Title: PIKFYVE 1-phosphatidylinositol 3-phosphate 5-kinase, Homo sapiens (entries 1 to 171 of 343)

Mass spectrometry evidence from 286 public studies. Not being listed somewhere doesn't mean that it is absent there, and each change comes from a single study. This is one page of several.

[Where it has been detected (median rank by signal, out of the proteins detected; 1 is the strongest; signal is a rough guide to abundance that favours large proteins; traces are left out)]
  soleus muscle: no. 800 of 5800 (1 study)
  D283 Med cells: no. 1100 of 9600 (1 study)
  iPSC-derived retinal pigment epithelium: no. 1000 of 7600 (1 study)
  peripheral blood leukocytes: no. 890 of 4100 (1 study)
  K029A cells: no. 1200 of 6600 (1 study)
  testis: no. 750 of 2000 (1 study)
  KBM-7 cells: no. 1500 of 7500 (1 study)
  OCI-Ly1 cells: no. 1600 of 7900 (1 study)
  RC-K8 cells: no. 1600 of 7800 (1 study)
  THP-1 macrophages (Homo sapiens with Vaccinia virus): no. 1600 of 7200 (1 study)
  skull bone marrow: no. 1300 of 4300 (1 study)
  HFFF-TERT fibroblasts (Homo sapiens with Human betaherpesvirus 5): no. 1700 of 7800 (1 study)
  NALM-6 cells: no. 1800 of 8100 (1 study)
  mesangial cells: no. 1700 of 6800 (1 study)
  cultured breast cell line: no. 1700 of 6900 (1 study)
  renal proximal tubular epithelial cells (Homo sapiens with BK polyomavirus): no. 1700 of 6400 (1 study)
  renal proximal tubular epithelial cells: no. 1800 of 6400 (1 study)
  TEX cells: no. 1900 of 6800 (1 study)
  blood neutrophils: no. 1600 of 4500 (2 studies, 210 to 3000)
  colon goblet cells: no. 2000 of 6800 (1 study)
  lung tumor: no. 2200 of 6800 (2 studies, 1500 to 2800)
  retinal pigment epithelium: no. 2200 of 7100 (1 study)
  valve interstitial cells: no. 2300 of 7600 (1 study)
  vertebra: no. 2000 of 5700 (1 study)
  NCI-H929 cells: no. 2500 of 8500 (1 study)
  iPSC-derived neural cells: no. 2500 of 8300 (1 study)
  skin-derived mast cells: no. 1800 of 4100 (1 study)
  MRC-5 cells: no. 2300 of 5900 (1 study)
  MOLT-4 cells: no. 2200 of 5600 (2 studies, 1200 to 3300)
  MRC-5 cells (Homo sapiens with Simian adenovirus Y25 with Severe acute respiratory syndrome coronavirus 2): no. 2300 of 5900 (1 study)
  Jurkat cells: no. 2500 of 6700 (12 studies, middle half 1800 to 3700)
  T-ALL cells: no. 2700 of 7500 (1 study)
  SK-MEL-28 cells: no. 3300 of 11000 (1 study)
  synovial membrane: no. 2600 of 7000 (1 study)
  MEL202 R625G-DEG cells: no. 2900 of 7900 (1 study)
  sperm: no. 2700 of 6800 (2 studies, 2300 to 3000)
  skull: no. 2300 of 5100 (1 study)
  THP-1 macrophages: no. 2600 of 6300 (2 studies, 1600 to 3600)
  pelvis bone marrow: no. 2400 of 5500 (1 study)
  transplanted colon organoids: no. 2700 of 6700 (1 study)
  BJ-5ta cells: no. 2700 of 6400 (1 study)
  JJN-3 cells: no. 3100 of 8400 (1 study)
  fibroblasts (Homo sapiens with human cytomegalovirus): no. 2700 of 6600 (1 study)
  dentate gyrus: no. 2400 of 4900 (1 study)
  perirhinal cortex: no. 2400 of 4900 (1 study)
  SK-MEL-2 cells: no. 2700 of 6600 (1 study)
  NCI-H2030 cells: no. 2700 of 6200 (1 study)
  1321N1 cells: no. 3600 of 11000 (1 study)
  pancreas: no. 2700 of 6200 (1 study)
  HL-60 cells: no. 2600 of 5600 (2 studies, 2400 to 2800)
  germinal vesicle oocytes: no. 2700 of 6000 (1 study)
  pelvis: no. 2600 of 5400 (1 study)
  2-cell embryo: no. 2800 of 6100 (1 study)
  temporal cortex: no. 2300 of 4300 (1 study)
  hippocampus: no. 2600 of 5300 (1 study)
  colon organoids: no. 3100 of 7500 (1 study)
  iPSC-derived neuronal cells: no. 3100 of 7600 (1 study)
  kidney: no. 2900 of 6400 (1 study)
  patient-derived tumoroids: no. 3000 of 6600 (1 study)
  Hs 578T cells: no. 2700 of 5500 (1 study)
  CA1 region of hippocampus: no. 2700 of 5300 (1 study)
  OCI-AML5 cells: no. 2800 of 5900 (1 study)
  HT-1080 cells: no. 3500 of 8500 (2 studies, 3000 to 3900)
  RKO cells: no. 3200 of 7100 (4 studies, 2700 to 4400)
  vertebra bone marrow: no. 2800 of 5400 (1 study)
  OCI-AML2 cells: no. 2700 of 5200 (2 studies, 2200 to 3300)
  monocyte-derived macrophages: no. 2900 of 5800 (2 studies, 2300 to 3500)
  THP-1 cells: no. 3000 of 6100 (5 studies, 2100 to 4000)
  ERα-CALUX cells: no. 2600 of 4700 (1 study)
  MM6 cells: no. 3000 of 5900 (1 study)
  UPMD2 cells: no. 2200 of 3200 (1 study)
  prefrontal cortex: no. 3600 of 8500 (1 study)
  MV4-11 cells: no. 3200 of 6700 (5 studies, 2500 to 4100)
  SEM cells: no. 3600 of 8100 (1 study)
  NB1 cells: no. 3600 of 8300 (2 studies, 3400 to 3900)
  MM.1S cells: no. 3300 of 6900 (4 studies, 2600 to 4500)
  MD55A3 cells: no. 3500 of 7700 (1 study)
  LM2 cells: no. 3400 of 7400 (1 study)
  MNT-1 cells: no. 3000 of 5800 (2 studies, 2200 to 3900)
  bone marrow plasma cells: no. 3100 of 5900 (1 study)
  Mono-Mac-6 cells: no. 3200 of 6000 (1 study)
  SET-2 cells: no. 3100 of 5900 (1 study)
  blastocyst: no. 3100 of 5800 (1 study)
  iPSC-derived microglia: no. 3400 of 6700 (2 studies, 2100 to 4600)
  RS4;11 cells: no. 3100 of 5800 (1 study)
  WM239A cells: no. 3500 of 7200 (1 study)
  white matter: no. 3400 of 6900 (1 study)
  cancer cell lines: no. 3600 of 7300 (1 study)
  U937 cells: no. 3500 of 6800 (2 studies, 3200 to 3700)
  giant cell tumor of bone cells: no. 3500 of 7000 (1 study)
  LS180 cells: no. 4400 of 11000 (1 study)
  OCI-AML3 cells: no. 3100 of 5200 (2 studies, 2700 to 3400)
  Caco-2 cells: no. 3300 of 6000 (2 studies, 3100 to 3500)
  HFFF2 cells (Homo sapiens with Human betaherpesvirus 5): no. 3500 of 6800 (1 study)
  BeWo b30 cells: no. 2700 of 4000 (1 study)
  KCNR cells: no. 4000 of 8700 (1 study)
  hTERT RPE-1 cells: no. 3800 of 7800 (2 studies, 2000 to 5500)
  HaCaT cells (Homo sapiens with Human alphaherpesvirus 1): no. 3500 of 6600 (1 study)
  fibroblasts: no. 3600 of 7000 (2 studies, 3500 to 3700)
  iPSC-derived cortical neurons: no. 3000 of 4600 (1 study)
  fibroblasts (Homo sapiens with Murine respirovirus): no. 3700 of 7300 (1 study)
  kidney tubular epithelial cells: no. 4200 of 9200 (1 study)
  bone marrow mesenchymal stem cells: no. 3700 of 7100 (1 study)
  MOLM-13 cells: no. 3800 of 7600 (2 studies, 3700 to 4000)
  osteoblasts: no. 3700 of 7100 (1 study)
  mesenchymal stem cells: no. 3500 of 6300 (1 study)
  HepG2 cells: no. 4000 of 8000 (6 studies, 3600 to 5500)
  aortic smooth muscle cells: no. 3200 of 5300 (1 study)
  osteosarcoma cells: no. 3700 of 7100 (1 study)
  MDA-MB-231 cells: no. 3900 of 7700 (7 studies, 2800 to 6300)
  lentoid bodies: no. 4200 of 8700 (1 study)
  induced pluripotent stem cells: no. 4000 of 7800 (8 studies, middle half 3700 to 4700)
  cortical organoids: no. 3500 of 6100 (1 study)
  fibroblasts (Homo sapiens with Human betaherpesvirus 5): no. 3700 of 6900 (1 study)
  ML-2 cells: no. 3500 of 5800 (1 study)
  MIA PaCa-2 cells: no. 3800 of 7000 (3 studies, 3300 to 5400)
  TIG-3 cells: no. 3700 of 6700 (1 study)
  MAST109 cells: no. 4300 of 8700 (1 study)
  pancreatic cancer cells: no. 3600 of 6300 (1 study)
  PANC-1 cells: no. 4200 of 8400 (3 studies, 3900 to 5400)
  SH-SY5Y cells: no. 4200 of 8400 (9 studies, middle half 4000 to 4600)
  KG-1a cells: no. 3600 of 6000 (1 study)
  HFFF-TERT fibroblasts: no. 3800 of 6900 (2 studies, 3000 to 4600)
  ARPE-19 cells: no. 4200 of 8300 (1 study)
  Mast97 cells: no. 4300 of 8700 (1 study)
  Ewing sarcoma cells: no. 4000 of 7300 (1 study)
  U1 cells (Homo sapiens with Human immunodeficiency virus 1): no. 3700 of 6400 (1 study)
  Huh7 cells (Homo sapiens with SARS coronavirus): no. 3700 of 6500 (1 study)
  HFFF-TERT fibroblasts (Homo sapiens with Vaccinia virus): no. 3900 of 6900 (2 studies, 3100 to 4700)
  AML cells: no. 3800 of 6600 (1 study)
  medulloblastoma tumor: no. 4300 of 8300 (1 study)
  CD34+ hematopoietic stem/progenitor cells: no. 3900 of 7000 (1 study)
  Huh7 cells: no. 4400 of 8500 (4 studies, 3400 to 5300)
  VCaP cells: no. 3700 of 6300 (2 studies, 3100 to 4400)
  HEL92.1.7 cells: no. 3600 of 5800 (1 study)
  MDA-MB-231-LM2 cells: no. 3600 of 5600 (1 study)
  HFFF2 cells: no. 3900 of 6700 (1 study)
  iPSC-derived dopaminergic neurons: no. 4500 of 8800 (1 study)
  SK-BR-3 cells: no. 3600 of 5600 (1 study)
  NB4 cells: no. 3700 of 6000 (1 study)
  TT cells: no. 4300 of 8100 (1 study)
  iPSC-derived macrophages: no. 4600 of 9100 (1 study)
  peripheral blood mononuclear cells: no. 3800 of 6100 (2 studies, 3500 to 4000)
  trophectoderm-like cells: no. 4500 of 8600 (1 study)
  PNT1A cells: no. 3500 of 5300 (1 study)
  embryonic stem cells: no. 4600 of 9000 (3 studies, 3600 to 4900)
  LPS141 cells: no. 4400 of 8200 (1 study)
  HEK293T cells: no. 4300 of 7800 (11 studies, middle half 3400 to 4700)
  PL-21 cells: no. 3700 of 5700 (1 study)
  lymphoma cell lines: no. 4700 of 9100 (1 study)
  embryoid bodies: no. 4200 of 7200 (1 study)
  cerebral organoids: no. 4300 of 7500 (3 studies, 4300 to 4400)
  UT-7 cells: no. 3800 of 5900 (1 study)
  T47D cells: no. 3700 of 5600 (1 study)
  BLM cells: no. 4400 of 7700 (1 study)
  A549 cells (Homo sapiens with Influenza A virus): no. 4700 of 8800 (2 studies, 4300 to 5100)
  brain: no. 4000 of 6300 (1 study)
  melanoma cells: no. 4300 of 7400 (1 study)
  SIG-M5 cells: no. 3800 of 5800 (1 study)
  K562 cells: no. 4400 of 7600 (8 studies, middle half 2800 to 4700)
  HT-29 cells: no. 4800 of 9100 (3 studies, 4000 to 5200)
  SK-MEL-147 cells: no. 4500 of 8000 (1 study)
  medulloblastoma: no. 4400 of 7700 (2 studies, 4200 to 4600)
  A375 cells: no. 4600 of 8100 (3 studies, 3600 to 5600)
  HEK293 cells: no. 4500 of 7900 (16 studies, middle half 3600 to 5400)
  HCT116 cells: no. 4500 of 7700 (6 studies, 3500 to 6000)
  induced neurons: no. 4500 of 7600 (3 studies, 2800 to 4700)
  H1299 cells: no. 4400 of 7500 (2 studies, 4100 to 4800)
  prostate cancer cells: no. 4700 of 8400 (2 studies, 2900 to 6400)
  MDA-MB-468 cells: no. 4800 of 8800 (2 studies, 4400 to 5200)
  KG-1 cells: no. 4000 of 6000 (1 study)